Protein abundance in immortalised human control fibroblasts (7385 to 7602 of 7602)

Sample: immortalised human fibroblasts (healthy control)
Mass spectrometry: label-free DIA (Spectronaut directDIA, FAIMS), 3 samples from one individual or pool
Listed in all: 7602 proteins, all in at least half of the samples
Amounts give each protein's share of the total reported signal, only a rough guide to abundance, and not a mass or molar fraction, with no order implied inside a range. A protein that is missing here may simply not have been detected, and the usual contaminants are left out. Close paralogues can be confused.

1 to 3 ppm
gene name,protein
CAMKK2,Calcium/calmodulin-dependent protein kinase kinase 2
CEP68,Centrosomal protein of 68 kDa
CFAP410,Cilia- and flagella-associated protein 410
DHX58,ATP-dependent RNA helicase DHX58
FAM50B,Protein FAM50B
FURIN,Furin
GAS2L3,GAS2-like protein 3
INPP4A,Inositol polyphosphate-4-phosphatase type I A
MALSU1,Mitochondrial assembly of ribosomal large subunit protein 1
MOCS3,Adenylyltransferase and sulfurtransferase MOCS3
PRUNE1,Exopolyphosphatase PRUNE1
R3HDM2,R3H domain-containing protein 2
RABEPK,Rab9 effector protein with kelch motifs
SH3BP5L,SH3 domain-binding protein 5-like
SNRNP35,U11/U12 small nuclear ribonucleoprotein 35 kDa protein
TRAIP,E3 ubiquitin-protein ligase TRAIP
TRIM47,E3 ubiquitin-protein ligase TRIM47
VPS13D,Intermembrane lipid transfer protein VPS13D
ZNF184,Zinc finger protein 184

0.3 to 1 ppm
symbol,description
AAGAB,Alpha- and gamma-adaptin-binding protein p34
ABHD2,Monoacylglycerol lipase ABHD2
ADAT1,tRNA-specific adenosine deaminase 1
ADAT2,tRNA-specific adenosine deaminase 2
ADGRL2,Adhesion G protein-coupled receptor L2
AMACR,Alpha-methylacyl-CoA racemase
AMBRA1,Activating molecule in BECN1-regulated autophagy protein 1
ANKRD12,Ankyrin repeat domain-containing protein 12
AP1G2,AP-1 complex subunit gamma-like 2
AP1S3,AP-1 complex subunit sigma-3
AP3S2,AP-3 complex subunit sigma-2
APPBP2,Amyloid protein-binding protein 2
ARHGAP22,Rho GTPase-activating protein 22
ATP10D,Phospholipid-transporting ATPase VD
ATP13A2,Polyamine-transporting ATPase 13A2
AXIN1,Axin-1
BFAR,Bifunctional apoptosis regulator
BLTP3A,Bridge-like lipid transfer protein family member 3A
BRF2,Transcription factor IIIB 50 kDa subunit
C1S,Complement C1s subcomponent
C6orf132,Uncharacterized protein C6orf132
CABLES2,CDK5 and ABL1 enzyme substrate 2
CASD1,N-acetylneuraminate (7)9-O-acetyltransferase
CCDC82,Coiled-coil domain-containing protein 82
CGREF1,Cell growth regulator with EF hand domain protein 1
CHAC2,Glutathione-specific gamma-glutamylcyclotransferase 2
CHFR,E3 ubiquitin-protein ligase CHFR
CNTN3,Contactin-3
CRACR2A,EF-hand calcium-binding domain-containing protein 4B
CRISPLD2,Cysteine-rich secretory protein LCCL domain-containing 2
CRYBG3,Very large A-kinase anchor protein
CSPP1,Centrosome and spindle pole-associated protein 1
DCLRE1B,5' exonuclease Apollo
DDX11,ATP-dependent DNA helicase DDX11
DFFB,DNA fragmentation factor subunit beta
DHX32,Putative pre-mRNA-splicing factor ATP-dependent RNA helicase DHX32
DTX3,Probable E3 ubiquitin-protein ligase DTX3
DUS1L,tRNA-dihydrouridine(16/17) synthase [NAD(P)(+)]-like
DYNC2H1,Cytoplasmic dynein 2 heavy chain 1
DYNC2LI1,Cytoplasmic dynein 2 light intermediate chain 1
EIF1B,Eukaryotic translation initiation factor 1b
ELK3,ETS domain-containing protein Elk-3
ENTPD7,Ectonucleoside triphosphate diphosphohydrolase 7
FBXO46,F-box only protein 46
FERRY3,Ferry endosomal RAB5 effector complex subunit 3
FLI1,Friend leukemia integration 1 transcription factor
FZR1,Fizzy-related protein homolog
GARRE1,Granule associated Rac and RHOG effector protein 1
GLI2,Zinc finger protein GLI2
GNG2,Guanine nucleotide-binding protein G(I)/G(S)/G(O) subunit gamma-2
GPSM2,G-protein-signaling modulator 2
GRAMD1B,Protein Aster-B
GRB10,Growth factor receptor-bound protein 10
HECA,Headcase protein homolog
HEMK2,Methyltransferase HEMK2
HOOK2,Protein Hook homolog 2
HOXC10,Homeobox protein Hox-C10
HS6ST1,Heparan-sulfate 6-O-sulfotransferase 1
IFT122,Intraflagellar transport protein 122 homolog
IFT57,Intraflagellar transport protein 57 homolog
IFT88,Intraflagellar transport protein 88 homolog
ITGBL1,Integrin beta-like protein 1
JRKL,Jerky protein homolog-like
KANK1,KN motif and ankyrin repeat domain-containing protein 1
KCNE4,Potassium voltage-gated channel subfamily E member 4
KCNK2,Potassium channel subfamily K member 2
KCTD17,BTB/POZ domain-containing protein KCTD17
KDM3A,Lysine-specific demethylase 3A
KIAA1143,Uncharacterized protein KIAA1143
KIAA1549L,UPF0606 protein KIAA1549L
KIFC3,Kinesin-like protein KIFC3
LATS2,Serine/threonine-protein kinase LATS2
LHPP,Phospholysine phosphohistidine inorganic pyrophosphate phosphatase
LMTK2,Serine/threonine-protein kinase LMTK2
LPIN3,Phosphatidate phosphatase LPIN3
LRIG1,Leucine-rich repeats and immunoglobulin-like domains protein 1
LRP11,Low-density lipoprotein receptor-related protein 11
LRP4,Low-density lipoprotein receptor-related protein 4
LRRC14,Leucine-rich repeat-containing protein 14
LTBP4,Latent-transforming growth factor beta-binding protein 4
MARCHF7,E3 ubiquitin-protein ligase MARCHF7
MARF1,Meiosis regulator and mRNA stability factor 1
MED11,Mediator of RNA polymerase II transcription subunit 11
METTL26,Methyltransferase-like 26
MFSD14B,Hippocampus abundant transcript-like protein 1
MINDY2,Ubiquitin carboxyl-terminal hydrolase MINDY-2
MLKL,Mixed lineage kinase domain-like protein
MLLT11,Protein AF1q
MLX,Max-like protein X
MTHFS,5-formyltetrahydrofolate cyclo-ligase
N4BP2,NEDD4-binding protein 2
NADSYN1,Glutamine-dependent NAD(+) synthetase
NCKAP5L,Nck-associated protein 5-like
NEFL,Neurofilament light polypeptide
NMRAL1,NmrA-like family domain-containing protein 1
NRIP1,Nuclear receptor-interacting protein 1
NTN4,Netrin-4
NUAK2,NUAK family SNF1-like kinase 2
NUB1,NEDD8 ultimate buster 1
OPLAH,5-oxoprolinase
OSBPL10,Oxysterol-binding protein-related protein 10
PABIR1,PPP2R1A-PPP2R2A-interacting phosphatase regulator 1
PACS2,Phosphofurin acidic cluster sorting protein 2
PALM,Paralemmin-1
PCDH7,Protocadherin-7
PDE4B,"3',5'-cyclic-AMP phosphodiesterase 4B"
PHKB,Phosphorylase b kinase regulatory subunit beta
PIK3R1,Phosphatidylinositol 3-kinase regulatory subunit alpha
PKNOX1,Homeobox protein PKNOX1
PKP1,Plakophilin-1
PNMA1,Paraneoplastic antigen Ma1
POLR3H,DNA-directed RNA polymerase III subunit RPC8
PPIP5K1,Inositol hexakisphosphate and diphosphoinositol-pentakisphosphate kinase 1
PPP1R11,E3 ubiquitin-protein ligase PPP1R11
PPRC1,Peroxisome proliferator-activated receptor gamma coactivator-related protein 1
PRKAB2,5'-AMP-activated protein kinase subunit beta-2
PTS,6-pyruvoyl tetrahydrobiopterin synthase
RAB42,Ras-related protein Rab-42
RARG,Retinoic acid receptor gamma
RCHY1,RING finger and CHY zinc finger domain-containing protein 1
REPIN1,DNA-binding protein REPIN1
RER1,Protein RER1
REV3L,DNA polymerase zeta catalytic subunit
RFX7,DNA-binding protein RFX7
RHBDF2,Inactive rhomboid protein 2
RHOQ,Rho-related GTP-binding protein RhoQ
RNF168,E3 ubiquitin-protein ligase RNF168
RPAP2,Putative RNA polymerase II subunit B1 CTD phosphatase RPAP2
RPS6KA5,Ribosomal protein S6 kinase alpha-5
RSAD1,"Radical S-adenosyl methionine domain-containing protein 1, mitochondrial"
RUBCN,Run domain Beclin-1-interacting and cysteine-rich domain-containing protein
SERF2,Small EDRK-rich factor 2
SIK3,Serine/threonine-protein kinase SIK3
SLC25A42,Mitochondrial coenzyme A transporter SLC25A42
SLC26A11,Sodium-independent sulfate anion transporter
SLC9A8,Sodium/hydrogen exchanger 8
SNAPC3,snRNA-activating protein complex subunit 3
SPICE1,Spindle and centriole-associated protein 1
SPRYD3,SPRY domain-containing protein 3
SRPX,Sushi repeat-containing protein SRPX
STAT5A,Signal transducer and activator of transcription 5A
STN1,CST complex subunit STN1
TBX3,T-box transcription factor TBX3
TCEA3,Transcription elongation factor A protein 3
TCEAL9,Transcription elongation factor A protein-like 9
TCTN1,Tectonic-1
TFCP2,Alpha-globin transcription factor CP2
TM2D1,TM2 domain-containing protein 1
TMEM135,Transmembrane protein 135
TMEM161B,Transmembrane protein 161B
TMEM208,Transmembrane protein 208
TNIK,TRAF2 and NCK-interacting protein kinase
TRAK1,Trafficking kinesin-binding protein 1
TRMT13,tRNA:m(4)X modification enzyme TRM13 homolog
TRPV4,Transient receptor potential cation channel subfamily V member 4
TTC12,Tetratricopeptide repeat protein 12
TTC21B,Tetratricopeptide repeat protein 21B
TUSC1,Tumor suppressor candidate gene 1 protein
UBE3D,E3 ubiquitin-protein ligase E3D
UBN2,Ubinuclein-2
USP38,Ubiquitin carboxyl-terminal hydrolase 38
VAT1L,Synaptic vesicle membrane protein VAT-1 homolog-like
VEGFC,Vascular endothelial growth factor C
VEPH1,Ventricular zone-expressed PH domain-containing protein homolog 1
WDSUB1,"WD repeat, SAM and U-box domain-containing protein 1"
XAF1,XIAP-associated factor 1
XRCC3,DNA repair protein XRCC3
ZC3H3,Zinc finger CCCH domain-containing protein 3
ZC3HAV1L,Zinc finger CCCH-type antiviral protein 1-like
ZDHHC21,Palmitoyltransferase ZDHHC21
ZFP37,Zinc finger protein 37 homolog
ZKSCAN4,Zinc finger protein with KRAB and SCAN domains 4
ZNF275,Zinc finger protein 275
ZNF277,Zinc finger protein 277
ZNF319,Zinc finger protein 319
ZNF367,Zinc finger protein 367
ZNF407,Zinc finger protein 407
ZNF417,Zinc finger protein 417
ZNF496,Zinc finger protein 496
ZNF513,Zinc finger protein 513
ZNF597,Zinc finger protein 597
ZNF655,Zinc finger protein 655
ZNF845,Zinc finger protein 845
ZSCAN21,Zinc finger and SCAN domain-containing protein 21
ZSCAN26,Zinc finger and SCAN domain-containing protein 26

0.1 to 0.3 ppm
gene name,protein name
CERK,Ceramide kinase
DALRD3,DALR anticodon-binding domain-containing protein 3
DET1,DET1 homolog
E4F1,Transcription factor E4F1
GALNT11,Polypeptide N-acetylgalactosaminyltransferase 11
GDPGP1,GDP-D-glucose phosphorylase 1
JAM2,Junctional adhesion molecule B
MAGED4,Melanoma-associated antigen D4
MFSD9,Major facilitator superfamily domain-containing protein 9
NMES1,Normal mucosa of esophagus-specific gene 1 protein
NPHP3,Nephrocystin-3
PNPLA4,Patatin-like phospholipase domain-containing protein 4
SDC3,Syndecan-3
ZNF3,Zinc finger protein 3